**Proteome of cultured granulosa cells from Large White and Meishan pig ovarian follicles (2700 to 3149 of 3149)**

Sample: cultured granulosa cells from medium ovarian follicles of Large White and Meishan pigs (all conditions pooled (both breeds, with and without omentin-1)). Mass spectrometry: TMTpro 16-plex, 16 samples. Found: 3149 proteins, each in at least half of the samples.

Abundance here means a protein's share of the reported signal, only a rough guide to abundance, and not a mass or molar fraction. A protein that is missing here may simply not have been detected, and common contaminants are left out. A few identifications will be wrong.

- GALNT5, Polypeptide N-acetylgalactosaminyltransferase; 36 ppm
- MTFR1L, Mitochondrial fission regulator; 36 ppm
- ACTR10, Actin-related protein 10; 35 ppm
- DCTN3, Dynactin subunit 3; 35 ppm
- CNOT10, CCR4-NOT transcription complex subunit 10; 35 ppm
- PRKAA1, Acetyl-CoA carboxylase kinase; 35 ppm
- SNAP29, Synaptosomal-associated protein 29; 35 ppm
- CDK12, Cyclin-dependent kinase 12; 35 ppm
- ATAD2B, ATPase family AAA domain containing 2B; 35 ppm
- TMEM131, Transmembrane protein 131; 35 ppm
- SEPTIN9, Septin 9; 35 ppm
- GAK, Cyclin G associated kinase; 35 ppm
- GALT, Galactose-1-phosphate uridylyltransferase; 35 ppm
- APAF1, Apoptotic protease-activating factor 1; 35 ppm
- PTPN6, Tyrosine-protein phosphatase non-receptor type; 35 ppm
- SAMD1, Sterile alpha motif domain containing 1; 35 ppm
- TOP3A, DNA topoisomerase; 35 ppm
- MED25, Mediator of RNA polymerase II transcription subunit 25; 35 ppm
- POT1, Protection of telomeres protein 1; 34 ppm
- DDAH2, dimethylargininase; 34 ppm
- FAM8A1, Family with sequence similarity 8 member A1; 34 ppm
- COG8, Conserved oligomeric Golgi complex subunit 8; 34 ppm
- MYO10, Myosin X; 34 ppm
- NUDT5, ADP-sugar pyrophosphatase isoform 1; 34 ppm
- KIF1C, Kinesin family member 1C; 34 ppm
- SETD2, [histone H3]-lysine(36) N-trimethyltransferase; 34 ppm
- UBLCP1, Ubiquitin-like domain-containing CTD phosphatase 1; 34 ppm
- UTP15, U3 small nucleolar RNA-associated protein 15 homolog; 34 ppm
- ANAPC5, Anaphase-promoting complex subunit 5; 34 ppm
- CTNNB1, Catenin beta-1; 34 ppm
- TMED3, Transmembrane p24 trafficking protein 3; 34 ppm
- UBE4A, Ubiquitin conjugation factor E4; 34 ppm
- MTOR, Serine/threonine-protein kinase mTOR; 34 ppm
- MRPL28, Large ribosomal subunit protein bL28m; 34 ppm
- TNNT1, Troponin T, slow skeletal muscle; 34 ppm
- EXOSC2, Exosome component 2; 34 ppm
- MRPS34, Mitochondrial ribosomal protein S34; 33 ppm
- FMNL3, Formin like 3; 33 ppm
- PURA, Purine rich element binding protein A; 33 ppm
- SLC39A7, Zinc transporter SLC39A7; 33 ppm
- GH1, Somatotropin; 33 ppm
- EIF4B, Eukaryotic translation initiation factor 4B; 33 ppm
- CNPY4, Canopy FGF signaling regulator 4; 33 ppm
- UBE2M, Ubiquitin conjugating enzyme E2 M; 33 ppm
- TMEM167A, Protein kish; 33 ppm
- FMR1, Fragile X mental retardation protein 1; 33 ppm
- FAM91A1, Family with sequence similarity 91 member A1; 33 ppm
- CBFB, Core-binding factor subunit beta; 33 ppm
- DSCC1, Sister chromatid cohesion protein DCC1; 33 ppm
- MRPS25, Small ribosomal subunit protein mS25; 33 ppm
- ZNF484, Zinc finger protein 484; 33 ppm
- UMPS, Uridine 5-monophosphate synthase; 33 ppm
- MAGT1, Magnesium transporter protein 1; 33 ppm
- GIT1, GIT ArfGAP 1; 33 ppm
- PI4K2A, Phosphatidylinositol 4-kinase type 2; 32 ppm
- SGTA, Small glutamine rich tetratricopeptide repeat co-chaperone alpha; 32 ppm
- PYGB, Alpha-1,4 glucan phosphorylase; 32 ppm
- SDAD1, Protein SDA1; 32 ppm
- CDC16, Cell division cycle 16; 32 ppm
- MBD3, Methyl-CpG binding domain protein 3; 32 ppm
- SEC24D, SEC24 homolog D, COPII coat complex component; 32 ppm
- POLR1C, DNA-directed RNA polymerases I and III subunit RPAC1; 32 ppm
- FUCA2, Alpha-L-fucosidase; 32 ppm
- MRPL4, Large ribosomal subunit protein uL4m; 32 ppm
- RNGTT, mRNA-capping enzyme; 32 ppm
- INTS15, Integrator complex subunit 15; 32 ppm
- DIAPH1, Diaphanous related formin 1; 32 ppm
- G3BP1, G3BP stress granule assembly factor 1; 31 ppm
- SHTN1, Shootin-1; 31 ppm
- GNA14, G protein subunit alpha 14; 31 ppm
- NOTCH3, Notch receptor 3; 31 ppm
- SNRPG, Small nuclear ribonucleoprotein G; 31 ppm
- LZTS2, Leucine zipper putative tumor suppressor 2; 31 ppm
- PTPN9, Protein tyrosine phosphatase non-receptor type 9; 31 ppm
- MFN2, Mitofusin 2; 31 ppm
- XPOT, Exportin-T; 31 ppm
- NDUFAF3, NADH dehydrogenase [ubiquinone] 1 alpha subcomplex assembly factor 3; 31 ppm
- NOL6, Nucleolar protein 6; 31 ppm
- STXBP2, Syntaxin-binding protein 2; 31 ppm
- ROCK2, Rho-associated protein kinase 2; 31 ppm
- MRPL19, Large ribosomal subunit protein bL19m; 31 ppm
- TRMT1L, TRMT1-like protein; 31 ppm
- CPSF6, Cleavage and polyadenylation specificity factor subunit 6; 31 ppm
- RRP12, Ribosomal RNA processing 12 homolog; 31 ppm
- EPHB4, receptor protein-tyrosine kinase; 31 ppm
- VCPIP1, ubiquitinyl hydrolase 1; 31 ppm
- RBL1, RB transcriptional corepressor like 1; 31 ppm
- ALDH1L2, 10-formyltetrahydrofolate dehydrogenase; 30 ppm
- GTF2A1, Ral transcription factor IIA subunit 1; 30 ppm
- PRXL2A, Peroxiredoxin-like 2A; 30 ppm
- ZBTB40, Zinc finger and BTB domain containing 40; 30 ppm
- PUS7, Pseudouridine synthase 7; 30 ppm
- ARID4A, AT-rich interaction domain 4A; 30 ppm
- INHBB, Inhibin beta B chain; 30 ppm
- AGO2, Protein argonaute-2; 30 ppm
- MICU2, Calcium uptake protein 2, mitochondrial; 30 ppm
- HBS1L, HBS1 like translational GTPase; 30 ppm
- DDX39A, RNA helicase; 30 ppm
- SFXN1, Sideroflexin-1; 30 ppm
- THOC3, THO complex 3; 29 ppm
- ACAP2, Arf-GAP with coiled-coil, ANK repeat and PH domain-containing protein; 29 ppm
- SEC11C, Signal peptidase complex catalytic subunit SEC11; 29 ppm
- TMEM41B, Transmembrane protein 41B; 29 ppm
- PGS1, CDP-diacylglycerol--glycerol-3-phosphate 3-phosphatidyltransferase; 29 ppm
- NID2, Nidogen 2; 29 ppm
- PAM, Peptidylglycine alpha-amidating monooxygenase; 29 ppm
- RUFY2, RUN and FYVE domain containing 2; 29 ppm
- RIC8A, Synembryn; 29 ppm
- SHCBP1, SHC SH2 domain-binding protein 1 isoform 1; 29 ppm
- ATG7, Ubiquitin-like modifier-activating enzyme ATG7; 29 ppm
- TMEM260, Transmembrane protein 260; 29 ppm
- CRYL1, Lambda-crystallin homolog; 29 ppm
- LANCL2, LanC like 2; 28 ppm
- EPPK1, Epiplakin; 28 ppm
- NUDC, Nuclear migration protein nudC; 28 ppm
- MXRA8, Matrix remodeling-associated protein 8; 28 ppm
- HIP1, Huntingtin interacting protein 1; 28 ppm
- HPCAL1, Hippocalcin-like protein 1; 28 ppm
- GPAM, Glycerol-3-phosphate acyltransferase 1, mitochondrial; 28 ppm
- MAZ, MYC associated zinc finger protein; 28 ppm
- STX8, Syntaxin 8; 28 ppm
- CNTN4, Contactin 4; 28 ppm
- MT-ND1, NADH-ubiquinone oxidoreductase chain 1; 28 ppm
- DPY19L1, Dpy-19 like C-mannosyltransferase 1; 28 ppm
- CHORDC1, Cysteine and histidine-rich domain-containing protein 1; 28 ppm
- BRWD1, Bromodomain and WD repeat domain containing 1; 28 ppm
- TPD52L2, TPD52 like 2; 28 ppm
- CRTAC1, Cartilage acidic protein 1; 28 ppm
- ERBIN, Erbb2 interacting protein; 27 ppm
- MFHAS1, Malignant fibrous histiocytoma-amplified sequence 1; 27 ppm
- COG7, Conserved oligomeric Golgi complex subunit 7; 27 ppm
- ST3GAL3, Alpha2,3-sialyltransferase; 27 ppm
- NRDC, Nardilysin convertase; 27 ppm
- ARSG, Arylsulfatase G; 27 ppm
- MED10, Mediator of RNA polymerase II transcription subunit 10; 27 ppm
- SUPT20H, SPT20 homolog, SAGA complex component; 27 ppm
- FCGRT, IgG receptor FcRn large subunit p51; 27 ppm
- MCCC2, methylcrotonoyl-CoA carboxylase; 27 ppm
- SLC2A13, Solute carrier family 2 member 13; 27 ppm
- LEO1, RNA polymerase-associated protein LEO1; 27 ppm
- PAK2, non-specific serine/threonine protein kinase; 27 ppm
- EXOG, Exo/endonuclease G; 27 ppm
- EFHD2, EF-hand domain family member D2; 27 ppm
- XDH, Xanthine dehydrogenase/oxidase; 27 ppm
- BOP1, Ribosome biogenesis protein BOP1; 27 ppm
- NOP9, NOP9 nucleolar protein; 27 ppm
- LETMD1, LETM1 domain containing 1; 26 ppm
- ZNF326, DBIRD complex subunit ZNF326; 26 ppm
- PRUNE1, Prune exopolyphosphatase 1; 26 ppm
- PDLIM7, PDZ and LIM domain protein 7; 26 ppm
- CAMK2G, calcium/calmodulin-dependent protein kinase; 26 ppm
- N4BP1, NEDD4-binding protein 1; 26 ppm
- CYP2A19, Cytochrome P450; 26 ppm
- PMS2, Mismatch repair endonuclease PMS2 isoform a; 26 ppm
- ITPRIP, Inositol 1,4,5-trisphosphate receptor-interacting protein; 26 ppm
- TIA1, TIA1 cytotoxic granule associated RNA binding protein; 26 ppm
- LIN9, Lin-9 DREAM MuvB core complex component; 26 ppm
- PDE4DIP, Myomegalin isoform X3; 26 ppm
- GOLT1B, Golgi transport 1B; 26 ppm
- TMEM65, Transmembrane protein 65; 26 ppm
- CNTN3, Contactin-3; 26 ppm
- ATP11C, Phospholipid-transporting ATPase; 25 ppm
- RBM23, RNA binding motif protein 23; 25 ppm
- HIRIP3, HIRA interacting protein 3; 25 ppm
- ANKHD1, Ankyrin repeat and KH domain containing 1; 25 ppm
- EXOC2, Exocyst complex component 2; 25 ppm
- EXOC8, Exocyst complex component 8; 25 ppm
- ARSD, Arylsulfatase D; 25 ppm
- BCAP29, B-cell receptor-associated protein; 25 ppm
- DNLZ, DNL-type zinc finger; 25 ppm
- UBXN6, UBX domain protein 6; 25 ppm
- COL15A1, Collagen type XV alpha 1 chain; 25 ppm
- GRWD1, Glutamate-rich WD repeat-containing protein 1; 25 ppm
- ADSL, Adenylosuccinate lyase; 25 ppm
- ZNF292, Zinc finger protein 292; 25 ppm
- SLC26A11, Solute carrier family 26 member 11; 24 ppm
- RPTOR, Regulatory associated protein of MTOR complex 1; 24 ppm
- VPS16, Vacuolar protein sorting-associated protein 16 homolog; 24 ppm
- TMED5, Transmembrane emp24 domain-containing protein 5; 24 ppm
- SNRPA, U1 small nuclear ribonucleoprotein A; 24 ppm
- EIF1B, Eukaryotic translation initiation factor 1b; 24 ppm
- ARL5B, ADP ribosylation factor like GTPase 5B; 24 ppm
- PAXIP1, PAX-interacting protein 1; 24 ppm
- C4H1orf43, Chromosome 4 C1orf43 homolog; 24 ppm
- RBM19, RNA binding motif protein 19; 24 ppm
- PITPNB, Phosphatidylinositol transfer protein beta isoform; 24 ppm
- DMAP1, DNA methyltransferase 1-associated protein 1; 23 ppm
- DDX31, ATP-dependent RNA helicase; 23 ppm
- CCDC51, Coiled-coil domain containing 51; 23 ppm
- UTP14A, U3 small nucleolar RNA-associated protein 14 homolog A; 23 ppm
- CAMK1, Calcium/calmodulin dependent protein kinase I; 23 ppm
- DPAGT1, UDP-N-acetylglucosamine--dolichyl-phosphate N-acetylglucosaminephosphotransferase; 23 ppm
- CNOT9, CCR4-NOT transcription complex subunit 9; 23 ppm
- TIMELESS, Timeless circadian regulator; 23 ppm
- UBE2S, E2 ubiquitin-conjugating enzyme; 23 ppm
- DMAC2, Distal membrane arm assembly component 2; 23 ppm
- PKLR, Pyruvate kinase; 23 ppm
- FNBP4, Formin binding protein 4; 23 ppm
- PTPN2, Tyrosine-protein phosphatase non-receptor type; 23 ppm
- RET, Proto-oncogene tyrosine-protein kinase receptor Ret; 23 ppm
- ATR, Serine/threonine-protein kinase ATR; 23 ppm
- ATM, Serine-protein kinase ATM; 23 ppm
- DLGAP4, DLG associated protein 4; 23 ppm
- NLN, Neurolysin, mitochondrial; 23 ppm
- MRS2, Magnesium transporter; 23 ppm
- MMAA, Metabolism of cobalamin associated A; 22 ppm
- GXYLT1, Glucoside xylosyltransferase 1; 22 ppm
- ZC3H15, Zinc finger CCCH domain-containing protein 15; 22 ppm
- POLE, DNA polymerase epsilon catalytic subunit; 22 ppm
- MAP2K7, mitogen-activated protein kinase kinase; 22 ppm
- FAM20B, Glycosaminoglycan xylosylkinase; 22 ppm
- CAMSAP1, Calmodulin regulated spectrin associated protein 1; 22 ppm
- EEA1, Early endosome antigen 1; 22 ppm
- ELAC2, Zinc phosphodiesterase ELAC protein 2; 22 ppm
- ADSS2, Adenylosuccinate synthetase isozyme 2; 22 ppm
- MRPS6, Small ribosomal subunit protein bS6m; 22 ppm
- SF1, Splicing factor 1; 22 ppm
- TKFC, Triokinase/FMN cyclase; 22 ppm
- GRK5, G protein-coupled receptor kinase; 21 ppm
- YTHDF1, YTH domain-containing family protein; 21 ppm
- DLG1, Discs large MAGUK scaffold protein 1; 21 ppm
- SCAMP3, Secretory carrier-associated membrane protein; 21 ppm
- VPS13A, Vacuolar protein sorting 13 homolog A; 21 ppm
- MAN2A2, Alpha-mannosidase; 21 ppm
- UBA2, SUMO-activating enzyme subunit 2; 21 ppm
- OGFR, Opioid growth factor receptor (OGFr) conserved domain-containing protein; 21 ppm
- MLYCD, Malonyl-CoA decarboxylase; 21 ppm
- TRIP6, Thyroid hormone receptor interactor 6; 21 ppm
- UTP4, U3 small nucleolar RNA-associated protein 4 homolog isoform 1; 21 ppm
- CDKAL1, tRNA-t(6)A37 methylthiotransferase; 21 ppm
- NUF2, NUF2 component of NDC80 kinetochore complex; 21 ppm
- GHDC, GH3 domain containing; 20 ppm
- EZH2, Histone-lysine N-methyltransferase EZH2; 20 ppm
- PFKM, ATP-dependent 6-phosphofructokinase, muscle type; 20 ppm
- CCNL2, Cyclin L2; 20 ppm
- MPRIP, Myosin phosphatase Rho interacting protein; 20 ppm
- RNF31, RBR-type E3 ubiquitin transferase; 20 ppm
- ZFP36L2, mRNA decay activator protein ZFP36; 20 ppm
- ARL10, ADP ribosylation factor like GTPase 10; 20 ppm
- GGT7, Glutathione hydrolase; 20 ppm
- P4HTM, Prolyl 4-hydroxylase, transmembrane; 20 ppm
- KRT7, Keratin, type II cytoskeletal 7; 20 ppm
- USP34, Ubiquitin specific peptidase 34; 20 ppm
- VAC14, Protein VAC14 homolog; 20 ppm
- TONSL, Tonsoku-like protein; 20 ppm
- WDR6, tRNA (34-2-O)-methyltransferase regulator WDR6; 20 ppm
- MYO18A, Myosin XVIIIA; 20 ppm
- MRPL48, 39S ribosomal protein L48, mitochondrial; 20 ppm
- CEP55, Centrosomal protein 55; 20 ppm
- ACAD11, Acyl-CoA dehydrogenase family member 11; 20 ppm
- MKI67, Marker of proliferation Ki-67; 20 ppm
- KIF13A, Kinesin family member 13A; 20 ppm
- ZKSCAN8, Zinc finger protein with KRAB and SCAN domains 8 isoform 1; 20 ppm
- TOE1, Target of EGR1, exonuclease; 20 ppm
- ANTXR2, Anthrax toxin receptor; 20 ppm
- SRSF9, Serine and arginine rich splicing factor 9; 20 ppm
- SMC5, Structural maintenance of chromosomes protein 5; 19 ppm
- MGRN1, E3 ubiquitin-protein ligase; 19 ppm
- ACOT6, Acyl-CoA thioesterase 6; 19 ppm
- RAB11FIP2, Rab11 family-interacting protein 2; 19 ppm
- DHX34, DExH-box helicase 34; 19 ppm
- MRPS22, Mitochondrial ribosomal protein S22; 19 ppm
- MED12, Mediator complex subunit 12; 19 ppm
- TCEA1, Transcription elongation factor; 19 ppm
- CFDP1, Craniofacial development protein 1; 19 ppm
- SGSH, N-sulfoglucosamine sulfohydrolase; 19 ppm
- MCMBP, Mini-chromosome maintenance complex-binding protein; 19 ppm
- ZC3H11A, Zinc finger CCCH domain-containing protein 11A isoform X1; 19 ppm
- SPTA1, Spectrin alpha, erythrocytic 1; 19 ppm
- ASCC3, Activating signal cointegrator 1 complex subunit 3; 19 ppm
- EXD2, Exonuclease 3-5 domain containing 2; 18 ppm
- CEBPZ, CCAAT enhancer binding protein zeta; 18 ppm
- KEAP1, Kelch-like ECH-associated protein 1; 18 ppm
- PITPNA, Phosphatidylinositol transfer protein alpha isoform; 18 ppm
- ARHGEF40, Rho guanine nucleotide exchange factor 40; 18 ppm
- FOXP4, Forkhead box P4; 18 ppm
- RMDN3, Regulator of microtubule dynamics protein 3; 18 ppm
- ATP6V1H, V-type proton ATPase subunit H; 18 ppm
- FBXL18, F-box and leucine rich repeat protein 18; 18 ppm
- GDF2, Growth differentiation factor 2; 18 ppm
- PCMT1, Protein-L-isoaspartate(D-aspartate) O-methyltransferase; 17 ppm
- DCTN4, Dynactin subunit 4; 17 ppm
- CNN1, Calponin-1; 17 ppm
- RB1CC1, RB1 inducible coiled-coil 1; 17 ppm
- SNU13, Ribonucloprotein; 17 ppm
- EXOC1, Exocyst complex component 1; 17 ppm
- AMFR, Autocrine motility factor receptor; 17 ppm
- RAB35, RAB35, member RAS onco family; 17 ppm
- ETV6, ETS variant transcription factor 6; 17 ppm
- ARMT1, Sugar phosphate phosphatase; 17 ppm
- INTS2, Integrator complex subunit 2; 17 ppm
- RAB12, RAB12, member RAS onco family; 17 ppm
- WDR91, WD repeat-containing protein 91; 17 ppm
- PLD3, 5-3 exonuclease PLD3; 17 ppm
- KIF15, Kinesin family member 15; 17 ppm
- TEAD1, TEA domain transcription factor 1; 17 ppm
- IPO8, Importin 8; 16 ppm
- ASRGL1, Isoaspartyl peptidase/L-asparaginase; 16 ppm
- IRF2BPL, Interferon regulatory factor 2 binding protein like; 16 ppm
- POLL, DNA polymerase; 16 ppm
- SWAP70, Switching B cell complex subunit SWAP70; 16 ppm
- ROBO1, Roundabout guidance receptor 1; 16 ppm
- EARS2, Probable glutamate--tRNA ligase, mitochondrial; 16 ppm
- SPTLC2, Serine palmitoyltransferase long chain base subunit 2; 16 ppm
- TAF6, Transcription initiation factor TFIID subunit 6; 15 ppm
- STX5, Syntaxin 5; 15 ppm
- FARSB, Phenylalanine--tRNA ligase beta subunit; 15 ppm
- MON2, Protein MON2 homolog; 15 ppm
- GDPD5, Glycerophosphodiester phosphodiesterase domain containing 5; 15 ppm
- EP300, histone acetyltransferase; 15 ppm
- HMCN1, Hemicentin-1; 15 ppm
- A0A480RQR3, arylamine N-acetyltransferase; 15 ppm
- EEF1E1, Eukaryotic translation elongation factor 1 epsilon 1; 15 ppm
- SUB1, Activated RNA polymerase II transcriptional coactivator p15; 15 ppm
- GRSF1, G-rich RNA sequence binding factor 1; 15 ppm
- UBAP2L, Ubiquitin associated protein 2 like; 15 ppm
- RAB3B, Ras-related protein Rab-3B; 15 ppm
- FAM114A1, Family with sequence similarity 114 member A1; 15 ppm
- REXO5, RNA exonuclease 5; 15 ppm
- WDR43, WD repeat domain 43; 15 ppm
- GPC1, Glypican-1; 15 ppm
- FYN, Tyrosine-protein kinase Fyn; 15 ppm
- NOM1, Nucleolar protein with MIF4G domain 1; 14 ppm
- CNPY3, Protein canopy homolog 3; 14 ppm
- DNAJC9, DnaJ heat shock protein family (Hsp40) member C9; 14 ppm
- PAN2, PAN2-PAN3 deadenylation complex catalytic subunit PAN2; 14 ppm
- ANO10, Anoctamin; 14 ppm
- ECPAS, Ecm29 proteasome adaptor and scaffold; 14 ppm
- BAG4, BAG cochaperone 4; 14 ppm
- RAD18, RING-type E3 ubiquitin transferase; 14 ppm
- TNS3, Tensin 3; 14 ppm
- CARMIL1, Capping protein regulator and myosin 1 linker 1; 13 ppm
- COL11A2, Collagen type XI alpha 2 chain; 13 ppm
- GPKOW, G-patch domain and KOW motifs-containing protein; 13 ppm
- NSD1, Histone-lysine N-methyltransferase, H3 lysine-36 and H4 lysine-20 specific isoform X1; 13 ppm
- MYO9B, Myosin IXB; 13 ppm
- IFT172, Intraflagellar transport 172; 13 ppm
- SNX17, Sorting nexin-17; 13 ppm
- RBM15, RNA binding motif protein 15; 13 ppm
- NAPG, Gamma-soluble NSF attachment protein; 13 ppm
- EPS8, Epidermal growth factor receptor pathway substrate 8; 13 ppm
- GAPVD1, GTPase activating protein and VPS9 domains 1; 13 ppm
- SLC12A9, Solute carrier family 12 member 9; 13 ppm
- KANK2, KN motif and ankyrin repeat domain-containing protein 2; 13 ppm
- TUBB4A, Tubulin beta chain; 13 ppm
- LYAR, Ly1 antibody reactive; 13 ppm
- DNAAF5, Dynein axonemal assembly factor 5; 12 ppm
- CHD1L, Chromodomain helicase DNA binding protein 1 like; 12 ppm
- RABGAP1, RAB GTPase activating protein 1; 12 ppm
- PCED1B, PC-esterase domain containing 1B; 12 ppm
- PUS10, tRNA pseudouridine(55) synthase; 12 ppm
- KIFBP, KIF-binding protein; 12 ppm
- UBAC1, UBA domain containing 1; 12 ppm
- UBE2V2, Ubiquitin-conjugating enzyme E2 variant 2; 12 ppm
- INTS14, Integrator complex subunit 14; 12 ppm
- JMJD1C, Jumonji domain containing 1C; 12 ppm
- ADD1, Adducin 1; 11 ppm
- NCOA3, Nuclear receptor coactivator 3; 11 ppm
- GMEB1, Glucocorticoid modulatory element binding protein 1; 11 ppm
- CNP, 2,3-cyclic-nucleotide 3-phosphodiesterase; 11 ppm
- HOGA1, 4-hydroxy-2-oxoglutarate aldolase, mitochondrial; 11 ppm
- PPIP5K2, Inositol hexakisphosphate and diphosphoinositol-pentakisphosphate kinase; 11 ppm
- FASTKD1, FAST kinase domains 1; 11 ppm
- NEK9, non-specific serine/threonine protein kinase; 11 ppm
- WRN, DNA helicase; 11 ppm
- ISCA2, Iron-sulfur cluster assembly 2; 11 ppm
- ORC1, Origin recognition complex subunit 1; 11 ppm
- ERAP1, Aminopeptidase; 10 ppm
- TRIM56, RING-type E3 ubiquitin transferase; 10 ppm
- KLHL22, Kelch-like protein 22; 10 ppm
- RBM12, RNA binding motif protein 12; 10 ppm
- HTATIP2, Oxidoreductase HTATIP2; 10 ppm
- COX14, Cytochrome c oxidase assembly factor COX14; 10 ppm
- HSPB6, Heat shock protein family B (small) member 6; 10 ppm
- FOXRED1, FAD-dependent oxidoreductase domain-containing protein 1; 10 ppm
- FOCAD, Focadhesin; 10 ppm
- ENPEP, Glutamyl aminopeptidase; 9.9 ppm
- NR5A1, Steroidogenic factor 1; 9.8 ppm
- FTL, Ferritin light chain; 9.8 ppm
- ODF2, Outer dense fiber protein 2; 9.7 ppm
- EXOC6B, Exocyst complex component; 9.7 ppm
- F1SNX3, Catenin alpha-2; 9.6 ppm
- MANBAL, Mannosidase beta like; 9.6 ppm
- ZNF654, Zinc finger protein 654; 9.6 ppm
- NEIL2, DNA-(apurinic or apyrimidinic site) lyase; 9.6 ppm
- PXDN, Peroxidasin; 9.4 ppm
- ZBTB12, Zinc finger and BTB domain containing 12; 9.2 ppm
- ARMC9, LisH domain-containing protein ARMC9; 9 ppm
- ATP6AP1, ATPase H+ transporting accessory protein 1; 9 ppm
- UBN2, Ubinuclein 2; 8.9 ppm
- SMYD3, [histone H3]-lysine(4) N-trimethyltransferase; 8.9 ppm
- MTMR10, Myotubularin-related protein 10; 8.8 ppm
- HAAO, 3-hydroxyanthranilate 3,4-dioxygenase; 8.7 ppm
- SP140, SP140 nuclear body protein; 8.7 ppm
- PARG, poly(ADP-ribose) glycohydrolase; 8.6 ppm
- RABEP1, Rabaptin, RAB GTPase binding effector protein 1; 8.5 ppm
- HSPA14, Heat shock 70 kDa protein 14; 8.5 ppm
- TRMT1, tRNA (guanine(26)-N(2))-dimethyltransferase; 8.2 ppm
- RAD23B, UV excision repair protein RAD23; 8.2 ppm
- RAP2C, Ras-related protein Rap-2; 8.1 ppm
- SBNO1, Strawberry notch homolog 1; 8 ppm
- CDK19, cyclin-dependent kinase; 8 ppm
- INTS6, Integrator complex subunit 6; 7.9 ppm
- STUB1, STIP1 homology and U-box containing protein 1; 7.9 ppm
- TLK1, Tousled like kinase 1; 7.8 ppm
- GPSM2, G protein signaling modulator 2; 7.5 ppm
- WIZ, WIZ zinc finger; 7.3 ppm
- UBXN1, UBX domain protein 1; 7.2 ppm
- BCCIP, BRCA2 and CDKN1A interacting protein; 7.1 ppm
- ENTPD6, Ectonucleoside triphosphate diphosphohydrolase 6; 7 ppm
- HERPUD1, Homocysteine inducible ER protein with ubiquitin like domain 1; 7 ppm
- TRMT2A, tRNA (uracil(54)-C(5))-methyltransferase; 7 ppm
- KIDINS220, Kinase D interacting substrate 220; 7 ppm
- COPE, Coatomer subunit epsilon; 7 ppm
- STK38, Serine/threonine kinase 38; 6.9 ppm
- XPO6, Exportin-6; 6.7 ppm
- PKP2, Plakophilin 2; 6.6 ppm
- HACL1, 2-hydroxyacyl-CoA lyase 1; 6.4 ppm
- RPS6KA4, Ribosomal protein S6 kinase; 6.3 ppm
- UHRF2, E3 ubiquitin-protein ligase UHRF; 6.2 ppm
- NDUFS8, NADH dehydrogenase [ubiquinone] iron-sulfur protein 8, mitochondrial; 6 ppm
- CCDC93, Coiled-coil domain-containing protein 93; 5.9 ppm
- SF3A2, Splicing factor 3A subunit 2; 5.8 ppm
- UBA3, NEDD8-activating enzyme E1 catalytic subunit; 5.8 ppm
- DNPH1, 2-deoxynucleoside 5-phosphate N-hydrolase 1; 5.8 ppm
- MTO1, Protein MTO1 homolog, mitochondrial; 5.7 ppm
- BRD3, Bromodomain containing 3; 5.7 ppm
- ITGA5, Integrin alpha-5; 5.7 ppm
- FANCD2, FA complementation group D2; 5.4 ppm
- B3GNTL1, UDP-GlcNAc:betaGal beta-1,3-N-acetylglucosaminyltransferase like 1; 5.4 ppm
- PHYH, phytanoyl-CoA dioxygenase; 5.2 ppm
- DCAF1, DDB1 and CUL4 associated factor 1; 5.1 ppm
- LACTB, Lactamase beta; 5.1 ppm
- ARHGEF12, Rho guanine nucleotide exchange factor 12; 5 ppm
- HMG20B, High mobility group 20B; 4.9 ppm
- OGFOD1, Prolyl 3-hydroxylase OGFOD1; 4.8 ppm
- LDHD, D-lactate dehydrogenase (cytochrome); 4.5 ppm
- CNNM3, Metal transporter; 4.3 ppm
- DSTYK, Dual serine/threonine and tyrosine protein kinase; 4.1 ppm
- TAF6L, TATA-box binding protein associated factor 6 like; 4.1 ppm
- EXOSC4, Exosome complex component RRP41; 4 ppm
- PTDSS1, Phosphatidylserine synthase; 3.9 ppm
- STON1, Stonin-1; 3.7 ppm
- DHX29, ATP-dependent RNA helicase DHX29; 3.2 ppm
- ADCY6, Adenylate cyclase type 6; 2.7 ppm
- KIF20A, Kinesin-like protein; 2.2 ppm
- NDUFAF1, Complex I intermediate-associated protein 30, mitochondrial; 2.1 ppm
- ZNF148, Zinc finger protein 148; 0.79 ppm
- MFF, Mitochondrial fission factor; 0.4 ppm
- VPS8, VPS8 subunit of CORVET complex; 0.39 ppm